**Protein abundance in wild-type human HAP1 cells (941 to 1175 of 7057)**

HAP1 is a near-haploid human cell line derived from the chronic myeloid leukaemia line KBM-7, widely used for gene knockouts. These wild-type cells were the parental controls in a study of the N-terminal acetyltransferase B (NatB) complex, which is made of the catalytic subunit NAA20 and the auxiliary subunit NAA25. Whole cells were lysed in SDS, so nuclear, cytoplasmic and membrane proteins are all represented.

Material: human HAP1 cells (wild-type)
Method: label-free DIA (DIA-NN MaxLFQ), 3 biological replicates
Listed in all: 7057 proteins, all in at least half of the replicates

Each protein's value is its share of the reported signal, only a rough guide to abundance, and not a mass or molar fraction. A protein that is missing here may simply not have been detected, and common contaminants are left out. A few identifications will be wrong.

941. CTTN (Src substrate cortactin) [0.015%]
942. METAP1 (Methionine aminopeptidase 1) [0.015%]
943. MESD (LRP chaperone MESD) [0.015%]
944. LSM7 (U6 snRNA-associated Sm-like protein LSm7) [0.015%]
945. NPEPPS (Puromycin-sensitive aminopeptidase) [0.015%]
946. RANBP2 (E3 SUMO-protein ligase RanBP2) [0.015%]
947. IQGAP1 (Ras GTPase-activating-like protein IQGAP1) [0.015%]
948. TXNDC17 (Thioredoxin domain-containing protein 17) [0.015%]
949. NUP153 (Nuclear pore complex protein Nup153) [0.015%]
950. H1-3 (Histone H1.3) [0.015%]
951. LYPLA1 (Acyl-protein thioesterase 1) [0.015%]
952. NDUFC2 (NADH dehydrogenase [ubiquinone] 1 subunit C2) [0.015%]
953. NSA2 (Ribosome biogenesis protein NSA2 homolog) [0.015%]
954. IDH3B (Isocitrate dehydrogenase [NAD] subunit beta, mitochondrial) [0.015%]
955. LSM4 (U6 snRNA-associated Sm-like protein LSm4) [0.015%]
956. SLC2A1 (Solute carrier family 2, facilitated glucose transporter member 1) [0.015%]
957. SKP1 (S-phase kinase-associated protein 1) [0.015%]
958. RRS1 (Ribosome biogenesis regulatory protein homolog) [0.015%]
959. SCARB1 (Scavenger receptor class B member 1) [0.015%]
960. DAD1 (Dolichyl-diphosphooligosaccharide--protein glycosyltransferase subunit DAD1) [0.015%]
961. RIF1 (Telomere-associated protein RIF1) [0.015%]
962. PSME3 (Proteasome activator complex subunit 3) [0.015%]
963. AAAS (Aladin) [0.015%]
964. AP2A2 (AP-2 complex subunit alpha-2) [0.015%]
965. ATP5F1E (ATP synthase F(1) complex subunit epsilon, mitochondrial) [0.015%]
966. VAPA (Vesicle-associated membrane protein-associated protein A) [0.015%]
967. CXADR (Coxsackievirus and adenovirus receptor) [0.015%]
968. G6PD (Glucose-6-phosphate 1-dehydrogenase) [0.015%]
969. FKBP2 (Peptidyl-prolyl cis-trans isomerase FKBP2) [0.015%]
970. TIMM23 (Mitochondrial import inner membrane translocase subunit Tim23) [0.015%]
971. LPCAT1 (Lysophosphatidylcholine acyltransferase 1) [0.015%]
972. YME1L1 (ATP-dependent zinc metalloprotease YME1L1) [0.015%]
973. RAB1A (Ras-related protein Rab-1A) [0.015%]
974. PPP1R10 (Serine/threonine-protein phosphatase 1 regulatory subunit 10) [0.015%]
975. MRPS28 (Small ribosomal subunit protein bS1m) [0.015%]
976. NAP1L4 (Nucleosome assembly protein 1-like 4) [0.014%]
977. BCAT1 (Branched-chain-amino-acid aminotransferase, cytosolic) [0.014%]
978. ERH (Enhancer of rudimentary homolog) [0.014%]
979. ATP1B1 (Sodium/potassium-transporting ATPase subunit beta-1) [0.014%]
980. PSME1 (Proteasome activator complex subunit 1) [0.014%]
981. MRPL39 (Large ribosomal subunit protein mL39) [0.014%]
982. MLEC (Malectin) [0.014%]
983. GATD3 (Glutamine amidotransferase-like class 1 domain-containing protein 3, mitochondrial) [0.014%]
984. PPP1CA (Serine/threonine-protein phosphatase PP1-alpha catalytic subunit) [0.014%]
985. SEPTIN7 (Septin-7) [0.014%]
986. PRPF31 (U4/U6 small nuclear ribonucleoprotein Prp31) [0.014%]
987. PREB (Guanine nucleotide-exchange factor SEC12) [0.014%]
988. PRPF4 (U4/U6 small nuclear ribonucleoprotein Prp4) [0.014%]
989. COPB1 (Coatomer subunit beta) [0.014%]
990. SCP2 (Sterol carrier protein 2) [0.014%]
991. CEBPZ (CCAAT/enhancer-binding protein zeta) [0.014%]
992. NAAA (N-acylethanolamine-hydrolyzing acid amidase) [0.014%]
993. CYB5B (Cytochrome b5 type B) [0.014%]
994. PLEC (Plectin) [0.014%]
995. VPS26A (Vacuolar protein sorting-associated protein 26A) [0.014%]
996. EFNB1 (Ephrin-B1) [0.014%]
997. NUP54 (Nucleoporin p54) [0.014%]
998. IPO4 (Importin-4) [0.014%]
999. PLS3 (Plastin-3) [0.014%]
1000. RAB5C (Ras-related protein Rab-5C) [0.014%]
1001. LETM1 (Mitochondrial proton/calcium exchanger protein) [0.014%]
1002. GART (Trifunctional purine biosynthetic protein adenosine-3) [0.014%]
1003. FLNC (Filamin-C) [0.014%]
1004. CCAR1 (Cell division cycle and apoptosis regulator protein 1) [0.014%]
1005. GPX8 (Probable glutathione peroxidase 8) [0.014%]
1006. SPOUT1 (28S rRNA (uridine-N(3))-methyltransferase) [0.014%]
1007. APMAP (Adipocyte plasma membrane-associated protein) [0.014%]
1008. CHLSN (Protein cholesin) [0.014%]
1009. TSR1 (Pre-rRNA-processing protein TSR1 homolog) [0.014%]
1010. MCAM (Cell surface glycoprotein MUC18) [0.014%]
1011. OGDH (2-oxoglutarate dehydrogenase complex component E1) [0.014%]
1012. TIAL1 (Nucleolysin TIAR) [0.014%]
1013. PPP1R12A (Protein phosphatase 1 regulatory subunit 12A) [0.014%]
1014. MRPS26 (Small ribosomal subunit protein mS26) [0.014%]
1015. PNPT1 (Polyribonucleotide nucleotidyltransferase 1, mitochondrial) [0.014%]
1016. QARS1 (Glutamine--tRNA ligase) [0.014%]
1017. JAM3 (Junctional adhesion molecule C) [0.014%]
1018. EIF4H (Eukaryotic translation initiation factor 4H) [0.014%]
1019. RCN2 (Reticulocalbin-2) [0.014%]
1020. NDUFAF2 (NADH dehydrogenase [ubiquinone] 1 alpha subcomplex assembly factor 2) [0.014%]
1021. BOP1 (Ribosome biogenesis protein BOP1) [0.014%]
1022. ZNF706 (Zinc finger protein 706) [0.014%]
1023. ARPC2 (Actin-related protein 2/3 complex subunit 2) [0.014%]
1024. PPIF (Peptidyl-prolyl cis-trans isomerase F, mitochondrial) [0.014%]
1025. TOP2B (DNA topoisomerase 2-beta) [0.014%]
1026. GSTO1 (Glutathione S-transferase omega-1) [0.014%]
1027. DNAJB11 (DnaJ homolog subfamily B member 11) [0.014%]
1028. TEX10 (Testis-expressed protein 10) [0.014%]
1029. AP2B1/AP1B1 (AP-2 complex subunit beta) [0.014%]
1030. SAMM50 (Sorting and assembly machinery component 50 homolog) [0.014%]
1031. SRRT (Serrate RNA effector molecule homolog) [0.014%]
1032. TMCO1 (Calcium load-activated calcium channel) [0.014%]
1033. PMPCB (Mitochondrial-processing peptidase subunit beta) [0.014%]
1034. NUP35 (Nucleoporin NUP35) [0.014%]
1035. ALDH7A1 (Alpha-aminoadipic semialdehyde dehydrogenase) [0.014%]
1036. PSMB5 (Proteasome subunit beta type-5) [0.014%]
1037. CDH2 (Cadherin-2) [0.014%]
1038. CCDC124 (Coiled-coil domain-containing protein 124) [0.014%]
1039. RAD23B (UV excision repair protein RAD23 homolog B) [0.014%]
1040. SEC11A (Signal peptidase complex catalytic subunit SEC11A) [0.014%]
1041. CAPZB (F-actin-capping protein subunit beta) [0.014%]
1042. CTSZ (Cathepsin Z) [0.014%]
1043. NAP1L1 (Nucleosome assembly protein 1-like 1) [0.014%]
1044. MAP1B (Microtubule-associated protein 1B) [0.014%]
1045. TOR1AIP1 (Torsin-1A-interacting protein 1) [0.014%]
1046. RPA1 (Replication protein A 70 kDa DNA-binding subunit) [0.014%]
1047. SEC63 (Translocation protein SEC63 homolog) [0.014%]
1048. EIF3L (Eukaryotic translation initiation factor 3 subunit L) [0.014%]
1049. NOC2L (Nucleolar complex protein 2 homolog) [0.013%]
1050. CYB5R3 (NADH-cytochrome b5 reductase 3) [0.013%]
1051. ALDH9A1 (4-trimethylaminobutyraldehyde dehydrogenase) [0.013%]
1052. MPDU1 (Mannose-P-dolichol utilization defect 1 protein) [0.013%]
1053. SAFB2 (Scaffold attachment factor B2) [0.013%]
1054. ILVBL (2-hydroxyacyl-CoA lyase 2) [0.013%]
1055. DNAJC11 (DnaJ homolog subfamily C member 11) [0.013%]
1056. PWP2 (Periodic tryptophan protein 2 homolog) [0.013%]
1057. RAB13 (Ras-related protein Rab-13) [0.013%]
1058. MRPL19 (Large ribosomal subunit protein bL19m) [0.013%]
1059. MRPS27 (Small ribosomal subunit protein mS27) [0.013%]
1060. DIAPH1 (Protein diaphanous homolog 1) [0.013%]
1061. SACM1L (Phosphatidylinositol-3-phosphatase SAC1) [0.013%]
1062. CPVL (Probable serine carboxypeptidase CPVL) [0.013%]
1063. RRP1 (Ribosomal RNA processing protein 1 homolog A) [0.013%]
1064. OTUB1 (Ubiquitin thioesterase OTUB1) [0.013%]
1065. STUB1 (E3 ubiquitin-protein ligase CHIP) [0.013%]
1066. FIP1L1 (Pre-mRNA 3'-end-processing factor FIP1) [0.013%]
1067. AMFR (E3 ubiquitin-protein ligase AMFR) [0.013%]
1068. GATAD2A (Transcriptional repressor p66-alpha) [0.013%]
1069. PFDN1 (Prefoldin subunit 1) [0.013%]
1070. AP2M1 (AP-2 complex subunit mu) [0.013%]
1071. PPIE (Peptidyl-prolyl cis-trans isomerase E) [0.013%]
1072. MINPP1 (Multiple inositol polyphosphate phosphatase 1) [0.013%]
1073. NUP98 (Nuclear pore complex protein Nup98-Nup96) [0.013%]
1074. PNP (Purine nucleoside phosphorylase) [0.013%]
1075. RAB21 (Ras-related protein Rab-21) [0.013%]
1076. LIMCH1 (LIM and calponin homology domains-containing protein 1) [0.013%]
1077. SUCLG2 (Succinate--CoA ligase [GDP-forming] subunit beta, mitochondrial) [0.013%]
1078. NUP62 (Nuclear pore glycoprotein p62) [0.013%]
1079. RCL1 (RNA 3'-terminal phosphate cyclase-like protein) [0.013%]
1080. CSTF3 (Cleavage stimulation factor subunit 3) [0.013%]
1081. WDR43 (WD repeat-containing protein 43) [0.013%]
1082. RAB18 (Ras-related protein Rab-18) [0.013%]
1083. GLB1 (Beta-galactosidase) [0.013%]
1084. XPO1 (Exportin-1) [0.013%]
1085. SRSF10 (Serine/arginine-rich splicing factor 10) [0.013%]
1086. USP7 (Ubiquitin carboxyl-terminal hydrolase 7) [0.013%]
1087. FXR1 (RNA-binding protein FXR1) [0.013%]
1088. BAX (Apoptosis regulator BAX) [0.013%]
1089. SMARCA1 (SWI/SNF-related matrix-associated actin-dependent regulator of chromatin subfamily A member 1) [0.013%]
1090. GHITM (Growth hormone-inducible transmembrane protein) [0.013%]
1091. NSUN2 (RNA cytosine C(5)-methyltransferase NSUN2) [0.013%]
1092. HSPA14 (Heat shock 70 kDa protein 14) [0.013%]
1093. PDS5A (Sister chromatid cohesion protein PDS5 homolog A) [0.013%]
1094. ACIN1 (Apoptotic chromatin condensation inducer in the nucleus) [0.013%]
1095. DSG2 (Desmoglein-2) [0.013%]
1096. HMGA1 (High mobility group protein HMG-I/HMG-Y) [0.013%]
1097. TXN (Thioredoxin) [0.013%]
1098. JPT2 (Jupiter microtubule associated homolog 2) [0.013%]
1099. SNRPC (U1 small nuclear ribonucleoprotein C) [0.013%]
1100. VPS35 (Vacuolar protein sorting-associated protein 35) [0.013%]
1101. GNAI2 (Guanine nucleotide-binding protein G(i) subunit alpha-2) [0.013%]
1102. CIRBP (Cold-inducible RNA-binding protein) [0.013%]
1103. CTNNBL1 (Beta-catenin-like protein 1) [0.013%]
1104. PCYOX1 (Prenylcysteine oxidase 1) [0.013%]
1105. ACSL3 (Fatty acid CoA ligase Acsl3) [0.013%]
1106. DCXR (L-xylulose reductase) [0.013%]
1107. LSS (Lanosterol synthase) [0.013%]
1108. DYNLRB1 (Dynein light chain roadblock-type 1) [0.013%]
1109. POLR2L (DNA-directed RNA polymerases I, II, and III subunit RPABC5) [0.013%]
1110. PDE12 (2',5'-phosphodiesterase 12) [0.013%]
1111. POLR2A (DNA-directed RNA polymerase II subunit RPB1) [0.013%]
1112. RPF2 (Ribosome production factor 2 homolog) [0.013%]
1113. ZNF638 (Zinc finger protein 638) [0.013%]
1114. SPCS3 (Signal peptidase complex subunit 3) [0.013%]
1115. CSTB (Cystatin-B) [0.013%]
1116. HPRT1 (Hypoxanthine-guanine phosphoribosyltransferase) [0.013%]
1117. CHCHD3 (MICOS complex subunit MIC19) [0.013%]
1118. CLNS1A (Methylosome subunit pICln) [0.013%]
1119. GPX7 (Glutathione peroxidase 7) [0.013%]
1120. DPM1 (Dolichol-phosphate mannosyltransferase subunit 1) [0.013%]
1121. MRRF (Ribosome-recycling factor, mitochondrial) [0.013%]
1122. GSPT1/GSPT2 (Eukaryotic peptide chain release factor GTP-binding subunit ERF3A) [0.013%]
1123. APEH (Acylamino-acid-releasing enzyme) [0.013%]
1124. GNAS (Guanine nucleotide-binding protein G(s) subunit alpha isoforms XLas) [0.013%]
1125. EMC4 (ER membrane protein complex subunit 4) [0.013%]
1126. TYMS (Thymidylate synthase) [0.013%]
1127. CFL2 (Cofilin-2) [0.013%]
1128. ARL8A/ARL8B (ADP-ribosylation factor-like protein 8A) [0.012%]
1129. DNAJB1 (DnaJ homolog subfamily B member 1) [0.012%]
1130. PMPCA (Mitochondrial-processing peptidase subunit alpha) [0.012%]
1131. LAMTOR1 (Ragulator complex protein LAMTOR1) [0.012%]
1132. OCIAD1 (OCIA domain-containing protein 1) [0.012%]
1133. RGPD8/RANBP2/RGPD5 (RANBP2-like and GRIP domain-containing protein 8) [0.012%]
1134. CBX5 (Chromobox protein homolog 5) [0.012%]
1135. FUBP3 (Far upstream element-binding protein 3) [0.012%]
1136. ABCF1 (ATP-binding cassette sub-family F member 1) [0.012%]
1137. SEC23A (Protein transport protein Sec23A) [0.012%]
1138. FLNB (Filamin-B) [0.012%]
1139. PSMB3 (Proteasome subunit beta type-3) [0.012%]
1140. GCSH (Glycine cleavage system H protein, mitochondrial) [0.012%]
1141. MAVS (Mitochondrial antiviral-signaling protein) [0.012%]
1142. ARL6IP1 (ADP-ribosylation factor-like protein 6-interacting protein 1) [0.012%]
1143. UFD1 (Ubiquitin recognition factor in ER-associated degradation protein 1) [0.012%]
1144. KDM1A (Lysine-specific histone demethylase 1A) [0.012%]
1145. ZMPSTE24 (CAAX prenyl protease 1 homolog) [0.012%]
1146. MAD2L1 (Mitotic spindle assembly checkpoint protein MAD2A) [0.012%]
1147. ATPAF1 (ATP synthase mitochondrial F1 complex assembly factor 1) [0.012%]
1148. PYCR1 (Pyrroline-5-carboxylate reductase 1, mitochondrial) [0.012%]
1149. UTP14A (U3 small nucleolar RNA-associated protein 14 homolog A) [0.012%]
1150. C11orf98 (Uncharacterized protein C11orf98) [0.012%]
1151. SMC1A (Structural maintenance of chromosomes protein 1A) [0.012%]
1152. IGF2R (Cation-independent mannose-6-phosphate receptor) [0.012%]
1153. SART1 (U4/U6.U5 tri-snRNP-associated protein 1) [0.012%]
1154. ARID3B (AT-rich interactive domain-containing protein 3B) [0.012%]
1155. ATP6V1G1 (V-type proton ATPase subunit G 1) [0.012%]
1156. HAT1 (Histone acetyltransferase type B catalytic subunit) [0.012%]
1157. NDUFV1 (NADH dehydrogenase [ubiquinone] flavoprotein 1, mitochondrial) [0.012%]
1158. SLC25A24 (Mitochondrial adenyl nucleotide antiporter SLC25A24) [0.012%]
1159. POLR1G (DNA-directed RNA polymerase I subunit RPA34) [0.012%]
1160. XPO5 (Exportin-5) [0.012%]
1161. POLR1A (DNA-directed RNA polymerase I subunit RPA1) [0.012%]
1162. GLS2 (Glutaminase liver isoform, mitochondrial) [0.012%]
1163. CPOX (Oxygen-dependent coproporphyrinogen-III oxidase, mitochondrial) [0.012%]
1164. PSMD3 (26S proteasome non-ATPase regulatory subunit 3) [0.012%]
1165. UTP3 (Something about silencing protein 10) [0.012%]
1166. USP5 (Ubiquitin carboxyl-terminal hydrolase 5) [0.012%]
1167. POP1 (Ribonucleases P/MRP protein subunit POP1) [0.012%]
1168. GPD2 (Glycerol-3-phosphate dehydrogenase, mitochondrial) [0.012%]
1169. YARS2 (Tyrosine--tRNA ligase, mitochondrial) [0.012%]
1170. NDUFB4 (NADH dehydrogenase [ubiquinone] 1 beta subcomplex subunit 4) [0.012%]
1171. HAX1 (HCLS1-associated protein X-1) [0.012%]
1172. WDR83 (WD repeat domain-containing protein 83) [0.012%]
1173. TMOD3 (Tropomodulin-3) [0.012%]
1174. EDF1 (Endothelial differentiation-related factor 1) [0.012%]
1175. NOL11 (Nucleolar protein 11) [0.012%]